Protein content of wild-type mouse cerebral cortex [1-555 of 7218]

Cerebral cortex was dissected from adult male wild-type C57BL/6J mice and analysed as whole tissue by label-free data-independent mass spectrometry. These animals served as controls for mice lacking the type I interferon receptor subunit IFNAR1, which is being studied as a model of Parkinson's disease with dementia.

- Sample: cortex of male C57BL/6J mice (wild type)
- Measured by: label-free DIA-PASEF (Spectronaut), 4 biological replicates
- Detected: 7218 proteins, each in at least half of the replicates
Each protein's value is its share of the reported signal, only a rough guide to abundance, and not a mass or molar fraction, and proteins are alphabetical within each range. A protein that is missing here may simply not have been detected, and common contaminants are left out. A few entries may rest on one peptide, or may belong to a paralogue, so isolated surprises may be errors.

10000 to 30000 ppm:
- Slc25a4 ADP/ATP translocase 1

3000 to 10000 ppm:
- Actb Actin, cytoplasmic 1
- Aldoa Fructose-bisphosphate aldolase A
- Atp1a1 Sodium/potassium-transporting ATPase subunit alpha-1
- Atp1a2 Sodium/potassium-transporting ATPase subunit alpha-2
- Atp1a3 Sodium/potassium-transporting ATPase subunit alpha-3
- Atp1b1 Sodium/potassium-transporting ATPase subunit beta-1
- Atp5f1a ATP synthase F(1) complex subunit alpha, mitochondrial
- Atp5f1b ATP synthase F(1) complex catalytic subunit beta, mitochondrial
- Atp5f1c ATP synthase F(1) complex subunit gamma, mitochondrial
- Atp5pd ATP synthase peripheral stalk subunit d, mitochondrial
- Basp1 Brain acid soluble protein 1
- Calm1/Calm2/Calm3 Calmodulin-1
- Camk2a Calcium/calmodulin-dependent protein kinase type II subunit alpha
- Camk2b Isoform of P28652, Calcium/calmodulin-dependent protein kinase II, beta, isoform CRA_b
- Ckb Creatine kinase B-type
- Cltc Clathrin heavy chain 1
- Cnp 2',3'-cyclic-nucleotide 3'-phosphodiesterase
- Crmp1 Isoform of P97427, Crmp1 protein
- Cs Citrate synthase, mitochondrial
- Dnm1 Isoform of P39053, Dynamin-1
- Dpysl2 Dihydropyrimidinase-related protein 2
- Eef1a1 Elongation factor 1-alpha 1
- Eno1 Alpha-enolase
- Got1 Aspartate aminotransferase, cytoplasmic
- Got2 Aspartate aminotransferase, mitochondrial
- Gpm6a Neuronal membrane glycoprotein M6-a
- H2bc7/H2bc12 Histone H2B type 1-F/J/L
- Hk1 Hexokinase-1
- Hspa8 Heat shock cognate 71 kDa protein
- Ldha L-lactate dehydrogenase A chain
- Mapt Microtubule-associated protein tau
- Mbp Myelin basic protein
- Mdh2 Malate dehydrogenase, mitochondrial
- Nsf Vesicle-fusing ATPase
- Pgam1 Phosphoglycerate mutase 1
- Pkm Pyruvate kinase PKM
- Plp1 Myelin proteolipid protein
- Slc1a2 Excitatory amino acid transporter 2
- Stxbp1 Syntaxin-binding protein 1
- Syn1 Synapsin-1
- Syt1 Synaptotagmin-1
- Thy1 Thy-1 membrane glycoprotein
- Tpi1 Triosephosphate isomerase
- Tuba1b Tubulin alpha-1B chain
- Tubb2a Tubulin beta-2A chain
- Tubb4b Tubulin beta-4B chain
- Vdac1 Non-selective voltage-gated ion channel VDAC1
- Ywhae 14-3-3 protein epsilon
- Ywhag 14-3-3 protein gamma

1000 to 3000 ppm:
- Abat 4-aminobutyrate aminotransferase, mitochondrial
- Aco2 Aconitate hydratase, mitochondrial
- Actbl2 Beta-actin-like protein 2
- Alb Albumin
- Aldoc Fructose-bisphosphate aldolase C
- Amph Amphiphysin
- Ank2 Ankyrin-2
- Ap2b1 AP-2 complex subunit beta
- Arf3/Arf1 ADP-ribosylation factor 3
- Arhgap22 Rho GTPase-activating protein 22
- Atp1b2 Sodium/potassium-transporting ATPase subunit beta-2
- Atp2b1 Plasma membrane calcium-transporting ATPase 1
- Atp4a Potassium-transporting ATPase alpha chain 1
- Atp5mf ATP synthase F(0) complex subunit f, mitochondrial
- Atp6v0d1 V-type proton ATPase subunit d 1
- Atp6v1a V-type proton ATPase catalytic subunit A
- Atp6v1b1 V-type proton ATPase subunit B, kidney isoform
- Atp6v1b2 V-type proton ATPase subunit B, brain isoform
- Atp6v1e1 V-type proton ATPase subunit E 1
- Bin1 Myc box-dependent-interacting protein 1
- Capza2 F-actin-capping protein subunit alpha-2
- Cd81 CD81 antigen
- Cdc42 Cell division control protein 42 homolog
- Cfl1 Cofilin-1
- Ckm Creatine kinase M-type
- Ckmt1 Creatine kinase U-type, mitochondrial
- Cntn1 Contactin-1
- Cox4i1 Cytochrome c oxidase subunit 4 isoform 1, mitochondrial
- Cox5b Cytochrome c oxidase subunit 5B, mitochondrial
- Cox6b1 Cytochrome c oxidase subunit 6B1
- Cplx2 Complexin-2
- Cycs Cytochrome c, somatic
- Dbi Acyl-CoA-binding protein
- Ddah1 N(G),N(G)-dimethylarginine dimethylaminohydrolase 1
- Dld Dihydrolipoyl dehydrogenase, mitochondrial
- Dynll1 Dynein light chain 1, cytoplasmic
- Eef1a2 Elongation factor 1-alpha 2
- Eno2 Gamma-enolase
- Fkbp1a Peptidyl-prolyl cis-trans isomerase FKBP1A
- Fscn1 Fascin
- Gapdh Glyceraldehyde-3-phosphate dehydrogenase
- Gdi1 Rab GDP dissociation inhibitor alpha
- Glo1 Lactoylglutathione lyase
- Glud1 Glutamate dehydrogenase 1, mitochondrial
- Glul Glutamine synthetase
- Gm11214 Predicted gene 11214
- Gnai2 Guanine nucleotide-binding protein G(i) subunit alpha-2
- Gnao1 Guanine nucleotide-binding protein G(o) subunit alpha
- Gnb1 Guanine nucleotide-binding protein G(I)/G(S)/G(T) subunit beta-1
- Gnb2 Guanine nucleotide-binding protein G(I)/G(S)/G(T) subunit beta-2
- Gpi Glucose-6-phosphate isomerase
- Hk2 Hexokinase-2
- Hnrnpa2b1 Heterogeneous nuclear ribonucleoproteins A2/B1
- Hpca Neuron-specific calcium-binding protein hippocalcin
- Hpcal4 Hippocalcin-like protein 4
- Hsp90aa1 Heat shock protein HSP 90-alpha
- Hsp90ab1 Heat shock protein HSP 90-beta
- Hspa9 Stress-70 protein, mitochondrial
- Hspd1 60 kDa heat shock protein, mitochondrial
- Idh3a Isocitrate dehydrogenase [NAD] subunit alpha, mitochondrial
- Idh3b Isocitrate dehydrogenase
- Ina Alpha-internexin
- Ldhb L-lactate dehydrogenase B chain
- Map1a Microtubule-associated protein 1A
- Map2 Microtubule-associated protein 2
- Marcks Myristoylated alanine-rich C-kinase substrate
- Mdh1 Malate dehydrogenase, cytoplasmic
- Mif Macrophage migration inhibitory factor
- Mog Myelin-oligodendrocyte glycoprotein
- Myh11 Isoform of O08638, Myosin-11
- Ncam1 Neural cell adhesion molecule 1
- Ncdn Neurochondrin
- Ndrg2 Protein NDRG2
- Ndufa4 Cytochrome c oxidase subunit NDUFA4
- Ndufs1 NADH-ubiquinone oxidoreductase 75 kDa subunit, mitochondrial
- Ndufs2 NADH dehydrogenase [ubiquinone] iron-sulfur protein 2, mitochondrial
- Nefm Neurofilament medium polypeptide
- Nme1 Nucleoside diphosphate kinase A
- Nrgn Neurogranin
- Pacsin1 Protein kinase C and casein kinase substrate in neurons protein 1
- Pdha1 Pyruvate dehydrogenase E1 component subunit alpha, somatic form, mitochondrial
- Pdhb Pyruvate dehydrogenase E1 component subunit beta, mitochondrial
- Pfkm ATP-dependent 6-phosphofructokinase, muscle type
- Pgk1 Phosphoglycerate kinase 1
- Pklr Isoform of P53657, Pyruvate kinase
- Ppia Peptidyl-prolyl cis-trans isomerase A
- Ppp1cb Serine/threonine-protein phosphatase PP1-beta catalytic subunit
- Ppp2r1a Serine/threonine-protein phosphatase 2A 65 kDa regulatory subunit A alpha isoform
- Ppp3ca Protein phosphatase 3 catalytic subunit alpha
- Ppp3cb Serine/threonine-protein phosphatase 2B catalytic subunit beta isoform
- Ppp3r1 Calcineurin subunit B type 1
- Prdx2 Peroxiredoxin-2
- Prdx3 Thioredoxin-dependent peroxide reductase, mitochondrial
- Prdx6 Isoform of O08709, Peroxiredoxin-6
- Rab2b Ras-related protein Rab-2B
- Ran GTP-binding nuclear protein Ran
- Retreg1 Reticulophagy regulator 1
- Rps27a Ubiquitin-ribosomal protein eS31 fusion protein
- Rtn3 Reticulon-3
- Septin5 Septin-5
- Septin7 Septin-7
- Sh3gl2 Endophilin-A1
- Slc1a6 Excitatory amino acid transporter 4
- Slc25a12 Electrogenic aspartate/glutamate antiporter SLC25A12, mitochondrial
- Slc25a3 Solute carrier family 25 member 3
- Slc25a5 ADP/ATP translocase 2
- Snap25 Synaptosomal-associated protein 25
- Snca Alpha-synuclein
- Sncb Beta-synuclein
- Sod1 Superoxide dismutase [Cu-Zn]
- Sod2 Superoxide dismutase [Mn], mitochondrial
- Sptan1 Isoform of P16546, Spectrin alpha chain, non-erythrocytic 1
- Sptbn1 Spectrin beta chain, non-erythrocytic 1
- Suclg1 Succinate--CoA ligase [ADP/GDP-forming] subunit alpha, mitochondrial
- Sv2a Synaptic vesicle glycoprotein 2A
- Syn2 Synapsin-2
- Syngr1 Synaptogyrin-1
- Syngr3 Synaptogyrin-3
- Syp Synaptophysin
- Tpm3 Isoform of P21107, Tropomyosin alpha-3 chain
- Tuba3a Tubulin alpha-3 chain
- Tuba4a Tubulin alpha-4A chain
- Tubb3 Tubulin beta-3 chain
- Tubb4a Tubulin beta-4A chain
- Tubb5 Tubulin beta-5 chain
- Uba1 Ubiquitin-like modifier-activating enzyme 1
- Ube2n Ubiquitin-conjugating enzyme E2 N
- Uchl1 Ubiquitin carboxyl-terminal hydrolase isozyme L1
- Uqcrc1 Cytochrome b-c1 complex subunit 1, mitochondrial
- Uqcrc2 Cytochrome b-c1 complex subunit 2, mitochondrial
- Uqcrfs1 Cytochrome b-c1 complex subunit Rieske, mitochondrial
- Vapa Vesicle-associated membrane protein-associated protein A
- Vcp Transitional endoplasmic reticulum ATPase
- Vdac2 Non-selective voltage-gated ion channel VDAC2
- Vdac3 Non-selective voltage-gated ion channel VDAC3
- Vsnl1 Visinin-like protein 1
- Ywhab 14-3-3 protein beta/alpha
- Ywhah 14-3-3 protein eta
- Ywhaq 14-3-3 protein theta
- Ywhaz 14-3-3 protein zeta/delta

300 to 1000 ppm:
- Aak1 AP2-associated protein kinase 1
- Acat1 Acetyl-CoA acetyltransferase, mitochondrial
- Acot7 Cytosolic acyl coenzyme A thioester hydrolase
- Acp1 Low molecular weight phosphotyrosine protein phosphatase
- Acsl6 Isoform of Q91WC3, Long chain acyl-CoA synthetase 6 isoform 3
- Acta2 Actin, aortic smooth muscle
- Actg1 Actin, cytoplasmic 2
- Actn1 Alpha-actinin-1
- Actn2 Alpha-actinin-2
- Actn4 Alpha-actinin-4
- Actr1b Beta-centractin
- Actr2 Actin-related protein 2
- Actr3 Actin-related protein 3
- Ahcyl2 Putative adenosylhomocysteinase 3
- Ak1 Adenylate kinase isoenzyme 1
- Akr1a1 Aldo-keto reductase family 1 member A1
- Akr1b1 Aldo-keto reductase family 1 member B1
- Aldh2 Aldehyde dehydrogenase, mitochondrial
- Aldh5a1 Succinate-semialdehyde dehydrogenase, mitochondrial
- Aldoart1 Fructose-bisphosphate aldolase
- Aldob Fructose-bisphosphate aldolase B
- Ank3 Isoform of G5E8K5, Ankyrin-3
- Anks1b Ankyrin repeat and sterile alpha motif domain-containing protein 1B
- Anp32a Acidic leucine-rich nuclear phosphoprotein 32 family member A
- Anxa6 Annexin A6
- Ap2a1 AP-2 complex subunit alpha-1
- Ap2a2 AP-2 complex subunit alpha-2
- Ap2m1 AP-2 complex subunit mu
- Ap2s1 AP-2 complex subunit sigma
- Apoe Apolipoprotein E
- Aqp4 Aquaporin-4
- Arfgap1 ADP-ribosylation factor GTPase-activating protein 1
- Arhgdia Rho GDP-dissociation inhibitor 1
- Arpc1a Actin-related protein 2/3 complex subunit 1A
- Arpc2 Actin-related protein 2/3 complex subunit 2
- Arpc4 Actin-related protein 2/3 complex subunit 4
- Arpc5l Actin-related protein 2/3 complex subunit 5-like protein
- Atp2a2 Sarcoplasmic/endoplasmic reticulum calcium ATPase 2
- Atp2b2 Plasma membrane calcium-transporting ATPase 2
- Atp2b4 Isoform of Q6Q477, Calcium-transporting ATPase
- Atp5f1d ATP synthase F(1) complex subunit delta, mitochondrial
- Atp5f1e ATP synthase F(1) complex subunit epsilon, mitochondrial
- Atp5me ATP synthase F(0) complex subunit e, mitochondrial
- Atp5mg ATP synthase F(0) complex subunit g, mitochondrial
- Atp5mk ATP synthase F(0) complex subunit k, mitochondrial
- Atp5pb ATP synthase peripheral stalk subunit b, mitochondrial
- Atp5po ATP synthase peripheral stalk subunit OSCP, mitochondrial
- Atp6v0a1 V-type proton ATPase 116 kDa subunit a 1
- Atp6v1d V-type proton ATPase subunit D
- Bcan Brevican core protein
- Bdh1 D-beta-hydroxybutyrate dehydrogenase, mitochondrial
- Bsg Basigin
- Bsn Protein bassoon
- C1qbp Isoform of O35658, Complement component 1 Q subcomponent-binding protein, mitochondrial
- Ca2 Carbonic anhydrase 2
- Cadm1 Isoform of Q8R5M8, Cell adhesion molecule 1
- Cadm2 Cell adhesion molecule 2
- Cadm3 Cell adhesion molecule 3
- Cadm4 Cell adhesion molecule 4
- Cadps Calcium-dependent secretion activator 1
- Cadps2 Calcium-dependent secretion activator 2
- Calr Calreticulin
- Camkv CaM kinase-like vesicle-associated protein
- Cand1 Cullin-associated NEDD8-dissociated protein 1
- Canx Calnexin
- Cap2 Adenylyl cyclase-associated protein 2
- Capzb F-actin-capping protein subunit beta
- Cck Cholecystokinin
- Cct3 T-complex protein 1 subunit gamma
- Cct6a T-complex protein 1 subunit zeta
- Cct7 T-complex protein 1 subunit eta
- Cdh23 Cadherin-23
- Cend1 Cell cycle exit and neuronal differentiation protein 1
- Cisd1 CDGSH iron-sulfur domain-containing protein 1
- Cldn11 Claudin-11
- Clta Isoform of O08585, Clathrin light chain
- Cltb Clathrin light chain B
- Cmpk1 UMP-CMP kinase
- Coro1a Coronin-1A
- Cox5a Cytochrome c oxidase subunit 5A, mitochondrial
- Cox6a1 Cytochrome c oxidase subunit 6A1, mitochondrial
- Cox7a2 Cytochrome c oxidase subunit 7A2, mitochondrial
- Cox7c Cytochrome c oxidase subunit 7C, mitochondrial
- Cpne6 Copine-6
- Crym Ketimine reductase mu-crystallin
- Csrp1 Cysteine and glycine-rich protein 1
- Ctbp1 C-terminal-binding protein 1
- Ctsb Cathepsin B
- Cyc1 Cytochrome c1, heme protein, mitochondrial
- Cyfip1 Cytoplasmic FMR1-interacting protein 1
- Cyrib CYFIP-related Rac1 interactor B
- Dbn1 Drebrin
- Dctn2 Dynactin subunit 2
- Ddt D-dopachrome decarboxylase
- Dlat Dihydrolipoyllysine-residue acetyltransferase component of pyruvate dehydrogenase complex, mitochondrial
- Dlg2 Disks large homolog 2
- Dlg4 Isoform of Q62108, Disks large homolog 4
- Dlst Dihydrolipoyllysine-residue succinyltransferase component of 2-oxoglutarate dehydrogenase complex, mitochondrial
- Dmtn Dematin
- Dnajc6 Auxilin
- Dnm1l Dynamin-1-like protein
- Dpp6 A-type potassium channel modulatory protein DPP6
- Dpysl5 Dihydropyrimidinase-related protein 5
- Dstn Destrin
- Dync1h1 Cytoplasmic dynein 1 heavy chain 1
- Eef1g Elongation factor 1-gamma
- Efhd2 Isoform of Q9D8Y0, EF-hand domain-containing protein D2
- Ehd3 EH domain-containing protein 3
- Eif4a2 Eukaryotic initiation factor 4A-II
- Eif5a Eukaryotic translation initiation factor 5A-1
- Eno3 Beta-enolase
- Epb41l1 Isoform of Q9Z2H5, Band 4.1-like protein 1
- Epb41l3 Band 4.1-like protein 3
- Fabp5 Fatty acid-binding protein 5
- Gap43 Neuromodulin
- Gatd3 Glutamine amidotransferase-like class 1 domain-containing protein 3, mitochondrial
- Gda Guanine deaminase
- Gdap1l1 Ganglioside-induced differentiation-associated protein 1-like 1
- Gdi2 Rab GDP dissociation inhibitor beta
- Gfap Glial fibrillary acidic protein
- Gls Glutaminase kidney isoform, mitochondrial
- Gm17087 Predicted gene 17087
- Gm20390 Nucleoside diphosphate kinase
- Gm20441 Predicted gene 20441
- Gnai1 Guanine nucleotide-binding protein G(i) subunit alpha-1
- Gnb5 Guanine nucleotide-binding protein subunit beta-5
- Gng7 Guanine nucleotide-binding protein G(I)/G(S)/G(O) subunit gamma-7
- Gpd2 Glycerol-3-phosphate dehydrogenase, mitochondrial
- Gpm6b Isoform of P35803, Glycoprotein m6b, isoform CRA_g
- Gstm1 Glutathione S-transferase Mu 1
- Gstm5 Glutathione S-transferase Mu 5
- Gstm7 Glutathione S-transferase Mu 7
- Gstp1 Glutathione S-transferase P 1
- H1-3 Histone H1.3
- H1-4 Histone H1.4
- Hadhb Trifunctional enzyme subunit beta, mitochondrial
- Hdgfl3 Hepatoma-derived growth factor-related protein 3
- Hif1an Hypoxia-inducible factor 1-alpha inhibitor
- Hint1 Adenosine 5'-monophosphoramidase HINT1
- Hmgb1 High mobility group protein B1
- Hnrnpa1 Heterogeneous nuclear ribonucleoprotein A1
- Hnrnpa3 Heterogeneous nuclear ribonucleoprotein A3
- Hnrnpf Heterogeneous nuclear ribonucleoprotein F
- Hnrnph2 Heterogeneous nuclear ribonucleoprotein H2
- Hnrnpk Heterogeneous nuclear ribonucleoprotein K
- Hnrnpl Isoform of Q8R081, Heterogeneous nuclear ribonucleoprotein L
- Hnrnpu Heterogeneous nuclear ribonucleoprotein U
- Hprt1 Hypoxanthine-guanine phosphoribosyltransferase
- Hras GTPase HRas
- Hsd17b10 Isoform of O08756, 17beta-hydroxysteroid dehydrogenase type 10/short chain L-3-hydroxyacyl-CoA dehydrogenase
- Hsp90b1 Endoplasmin
- Hspa12a Heat shock 70 kDa protein 12A
- Hspa4 Isoform of Q61316, Heat shock 70 kDa protein 4
- Hspa5 Endoplasmic reticulum chaperone BiP
- Hspe1 10 kDa heat shock protein, mitochondrial
- Idh2 Isocitrate dehydrogenase [NADP], mitochondrial
- Idh3g Isocitrate dehydrogenase [NAD] subunit gamma 1, mitochondrial
- Igsf8 Isoform of Q8R366, Immunoglobulin superfamily member 8
- Immt MICOS complex subunit Mic60
- Impa1 Isoform of O55023, Inositol-1-monophosphatase
- Khdrbs1 KH domain-containing, RNA-binding, signal transduction-associated protein 1
- Kif3c Kinesin-like protein KIF3C
- Lancl1 Glutathione S-transferase LANCL1
- Lasp1 LIM and SH3 domain protein 1
- Macroh2a1 Core histone macro-H2A.1
- Mag Myelin-associated glycoprotein
- Mal2 Protein MAL2
- Map1b Microtubule-associated protein 1B
- Map2k1 Dual specificity mitogen-activated protein kinase kinase 1
- Map2k2 Dual specificity mitogen-activated protein kinase kinase 2
- Map6 Microtubule-associated protein 6
- Mapk1 Mitogen-activated protein kinase 1
- Mapre2 Isoform of Q8R001, Microtubule-associated protein RP/EB family member 2
- Matr3 Matrin-3
- Med16 Mediator of RNA polymerase II transcription subunit 16
- mt-Co3 Cytochrome c oxidase subunit 3
- mt-Nd3 NADH-ubiquinone oxidoreductase chain 3
- Mt3 Metallothionein-3
- Mtatp8 ATP synthase F(0) complex subunit 8
- Mtch2 Mitochondrial carrier homolog 2
- Mtco1 Cytochrome c oxidase subunit 1
- Mtco2 Cytochrome c oxidase subunit 2
- Myh10 Myosin-10
- Myl12b Myosin regulatory light chain 12B
- Myl6 Myosin light polypeptide 6
- Myo5a Isoform of Q99104, Unconventional myosin-Va
- Nadk2 NAD kinase 2, mitochondrial
- Napa Alpha-soluble NSF attachment protein
- Napb Beta-soluble NSF attachment protein
- Napg Gamma-soluble NSF attachment protein
- Ncald Neurocalcin-delta
- Nckap1 Nck-associated protein 1
- Ndufa10 NADH dehydrogenase [ubiquinone] 1 alpha subcomplex subunit 10, mitochondrial
- Ndufa12 NADH dehydrogenase [ubiquinone] 1 alpha subcomplex subunit 12
- Ndufa13 NADH dehydrogenase [ubiquinone] 1 alpha subcomplex subunit 13
- Ndufa2 NADH dehydrogenase [ubiquinone] 1 alpha subcomplex subunit 2
- Ndufa6 NADH dehydrogenase [ubiquinone] 1 alpha subcomplex subunit 6
- Ndufa7 NADH dehydrogenase [ubiquinone] 1 alpha subcomplex subunit 7
- Ndufa8 NADH dehydrogenase [ubiquinone] 1 alpha subcomplex subunit 8
- Ndufa9 NADH dehydrogenase [ubiquinone] 1 alpha subcomplex subunit 9, mitochondrial
- Ndufab1 Acyl carrier protein, mitochondrial
- Ndufb10 NADH dehydrogenase [ubiquinone] 1 beta subcomplex subunit 10
- Ndufb4 NADH dehydrogenase [ubiquinone] 1 beta subcomplex subunit 4
- Ndufb5 NADH dehydrogenase [ubiquinone] 1 beta subcomplex subunit 5, mitochondrial
- Ndufb6 NADH dehydrogenase [ubiquinone] 1 beta subcomplex subunit 6
- Ndufb7 NADH dehydrogenase [ubiquinone] 1 beta subcomplex subunit 7
- Ndufb9 NADH dehydrogenase [ubiquinone] 1 beta subcomplex subunit 9
- Ndufc2 NADH dehydrogenase [ubiquinone] 1 subunit C2
- Ndufs3 NADH dehydrogenase [ubiquinone] iron-sulfur protein 3, mitochondrial
- Ndufs4 NADH dehydrogenase [ubiquinone] iron-sulfur protein 4, mitochondrial
- Ndufs7 NADH dehydrogenase [ubiquinone] iron-sulfur protein 7, mitochondrial
- Ndufv1 NADH dehydrogenase [ubiquinone] flavoprotein 1, mitochondrial
- Ndufv2 NADH dehydrogenase [ubiquinone] flavoprotein 2, mitochondrial
- Ndufv3 Isoform of Q8BK30, NADH dehydrogenase [ubiquinone] flavoprotein 3, mitochondrial
- Necap1 Adaptin ear-binding coat-associated protein 1
- Nefh Neurofilament heavy polypeptide
- Nefl Neurofilament light polypeptide
- Nfasc Isoform of Q810U3, Neurofascin
- Nipsnap1 Protein NipSnap homolog 1
- Nipsnap2 Isoform of O55126, Glioblastoma amplified sequence
- Npepps Puromycin-sensitive aminopeptidase
- Nptn Neuroplastin
- Npy Pro-neuropeptide Y
- Ntm Neurotrimin
- Nup85 Nuclear pore complex protein Nup85
- Ogdh 2-oxoglutarate dehydrogenase complex component E1
- Ogdhl Isoform of E9Q7L0, Ogdhl protein
- Opa1 Dynamin-like GTPase OPA1, mitochondrial
- Otub1 Ubiquitin thioesterase OTUB1
- P4hb Protein disulfide-isomerase
- Pafah1b1 Platelet-activating factor acetylhydrolase IB subunit beta
- Pafah1b2 Platelet-activating factor acetylhydrolase IB subunit alpha2
- Palld Palladin
- Pcbp2 Poly(rC)-binding protein 2
- Pcp4 Calmodulin regulator protein PCP4
- Pcx Isoform of Q05920, Pyruvate carboxylase
- Pdia3 Protein disulfide-isomerase A3
- Pdxk Pyridoxal kinase
- Pea15 Astrocytic phosphoprotein PEA-15
- Pebp1 Phosphatidylethanolamine-binding protein 1
- Pfkl ATP-dependent 6-phosphofructokinase, liver type
- Pfkp ATP-dependent 6-phosphofructokinase, platelet type
- Pfn2 Profilin-2
- Pgrmc1 Membrane-associated progesterone receptor component 1
- Phb1 Prohibitin 1
- Phb2 Prohibitin-2
- Phpt1 14 kDa phosphohistidine phosphatase
- Phyhip Phytanoyl-CoA hydroxylase-interacting protein
- Phyhipl Phytanoyl-CoA hydroxylase-interacting protein-like
- Ppp1ca Serine/threonine-protein phosphatase PP1-alpha catalytic subunit
- Ppp1cc Serine/threonine-protein phosphatase PP1-gamma catalytic subunit
- Ppp2ca Serine/threonine-protein phosphatase 2A catalytic subunit alpha isoform
- Ppp2cb Serine/threonine-protein phosphatase 2A catalytic subunit beta isoform
- Prdx1 Peroxiredoxin-1
- Prdx5 Peroxiredoxin-5, mitochondrial
- Prkacb cAMP-dependent protein kinase catalytic subunit beta
- Prkcg Protein kinase C gamma type
- Prrt2 Proline-rich transmembrane protein 2
- Psap Isoform of Q61207, Prosaposin
- Psat1 Phosphoserine aminotransferase
- Psip1 PC4 and SFRS1-interacting protein
- Ptges3 Prostaglandin E synthase 3
- Ptprz1 Receptor-type tyrosine-protein phosphatase zeta
- Pura Transcriptional activator protein Pur-alpha
- Pygb Glycogen phosphorylase, brain form
- Pygm Glycogen phosphorylase, muscle form
- Rab11b Ras-related protein Rab-11B
- Rab14 Ras-related protein Rab-14
- Rab1a Ras-related protein Rab-1A
- Rab2a Ras-related protein Rab-2A
- Rab3a Ras-related protein Rab-3A
- Rab5c Ras-related protein Rab-5C
- Rab7a Ras-related protein Rab-7a
- Rac1 Ras-related C3 botulinum toxin substrate 1
- Rac3 Ras-related C3 botulinum toxin substrate 3
- Rack1 Small ribosomal subunit protein RACK1
- Rap1gds1 Rap1 GTPase-GDP dissociation stimulator 1
- Rdx Radixin
- Reep5 Isoform of Q60870, Receptor expression-enhancing protein
- Rhoa Transforming protein RhoA
- Rph3a Rabphilin-3A
- Rpl10 Large ribosomal subunit protein uL16
- Rpl13 Large ribosomal subunit protein eL13
- Rpl7 Large ribosomal subunit protein uL30
- Rpl8 Large ribosomal subunit protein uL2
- Rplp0 Large ribosomal subunit protein uL10
- Rps11 Small ribosomal subunit protein uS17
- Rps12 Small ribosomal subunit protein eS12
- Rps13 Small ribosomal subunit protein uS15
- Rps14 Small ribosomal subunit protein uS11
- Rps15a Small ribosomal subunit protein uS8
- Rps18 Small ribosomal subunit protein uS13
- Rps20 Small ribosomal subunit protein uS10
- Rps23 Small ribosomal subunit protein uS12
- Rps27 Small ribosomal subunit protein eS27
- Rps28 Small ribosomal subunit protein eS28
- Rps3 Small ribosomal subunit protein uS3
- Rps9 Small ribosomal subunit protein uS4
- Rpsa Small ribosomal subunit protein uS2
- Rtn1 Isoform of Q8K0T0, Reticulon
- Rtn4 Reticulon-4
- S100b Protein S100-B
- Scamp5 Secretory carrier-associated membrane protein 5
- Scrn1 Secernin-1
- Sdha Succinate dehydrogenase [ubiquinone] flavoprotein subunit, mitochondrial
- Sdhb Succinate dehydrogenase [ubiquinone] iron-sulfur subunit, mitochondrial
- Septin11 Septin-11
- Septin3 Neuronal-specific septin-3
- Septin6 Septin-6
- Septin8 Isoform of Q8CHH9, Septin-8
- Sfpq Splicing factor, proline- and glutamine-rich
- Sfxn3 Sideroflexin-3
- Sfxn5 Sideroflexin-5
- Sh3bgrl3 SH3 domain-binding glutamic acid-rich-like protein 3
- Sh3glb2 Isoform of Q8R3V5, Endophilin-B2
- Sirpa Isoform of P97797, Signal-regulatory protein alpha
- Sirt2 NAD-dependent protein deacetylase sirtuin-2
- Slc12a5 Solute carrier family 12 member 5
- Slc17a7 Vesicular glutamate transporter 1
- Slc1a3 Excitatory amino acid transporter 1
- Slc25a11 Mitochondrial 2-oxoglutarate/malate carrier protein
- Slc25a22 Mitochondrial glutamate carrier 1
- Slc2a1 Solute carrier family 2, facilitated glucose transporter member 1
- Slc32a1 Vesicular inhibitory amino acid transporter
- Slc3a2 Amino acid transporter heavy chain SLC3A2
- Slc4a4 Electrogenic sodium bicarbonate cotransporter 1
- Slc6a1 Sodium- and chloride-dependent GABA transporter 1
- Slc6a11 Sodium- and chloride-dependent GABA transporter 3
- Snap91 Clathrin coat assembly protein AP180
- Sptbn2 Spectrin beta chain
- Srcin1 Isoform of Q9QWI6, SRC kinase-signaling inhibitor 1
- Srsf1 Serine/arginine-rich splicing factor 1
- Srsf3 Serine/arginine-rich splicing factor 3
- Stip1 Stress-induced-phosphoprotein 1
- Stmn1 Stathmin
- Stum Protein stum homolog
- Stx1a Syntaxin-1A
- Stx1b Syntaxin-1B
- Sucla2 Succinate--CoA ligase [ADP-forming] subunit beta, mitochondrial
- Syn3 Synapsin-3
- Synj1 Isoform of Q8CHC4, Synaptojanin-1
- Synpo Synaptopodin
- Syt2 Isoform of P46097, Synaptotagmin II
- Tagln3 Transgelin-3
- Tcp1 T-complex protein 1 subunit alpha
- Timm10 Mitochondrial import inner membrane translocase subunit Tim10
- Tkt Transketolase
- Tnr Tenascin-R
- Tppp Tubulin polymerization-promoting protein
- Tpt1 Translationally-controlled tumor protein
- Tubb2b Tubulin beta-2B chain
- Tufm Elongation factor Tu, mitochondrial
- Txn Thioredoxin
- Ube2d2 Ubiquitin-conjugating enzyme E2 D2
- Ube2l3 Ubiquitin-conjugating enzyme E2 L3
- Uqcr10 Cytochrome b-c1 complex subunit 9
- Uqcrb Cytochrome b-c1 complex subunit 7
- Uqcrh Cytochrome b-c1 complex subunit 6, mitochondrial
- Urgcp Up-regulator of cell proliferation
- Vamp2 Vesicle-associated membrane protein 2
- Vamp3 Vesicle-associated membrane protein 3
- Vim Vimentin
- Vps29 Vacuolar protein sorting-associated protein 29
- Vps35 Vacuolar protein sorting-associated protein 35
- Wdr1 WD repeat-containing protein 1

Most of the top proteins serve energy supply and synaptic signalling: ATP synthase subunits, the ADP/ATP translocase, glycolytic enzymes, sodium/potassium pumps, CaMKII and synaptic vesicle proteins such as synapsin-1 and synaptotagmin-1. Myelin proteins (Mbp, Plp1, Cnp) and the astrocytic glutamate transporter Slc1a2 reflect glial cells in the tissue. Beta- and alpha-globin rank high because the brain was not perfused and retains blood.